## PF3D7_0528400 – Palmitoyltransferase in Plasmodium falciparum

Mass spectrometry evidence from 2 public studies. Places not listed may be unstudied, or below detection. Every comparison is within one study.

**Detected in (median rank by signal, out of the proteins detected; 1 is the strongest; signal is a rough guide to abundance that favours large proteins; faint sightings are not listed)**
• cultured cells (Plasmodium falciparum with Homo sapiens): #1300 of 2500 (1 study)
• gametocytes: #1900 of 4300 (1 study)
• cultured cells: #2000 of 4200 (1 study)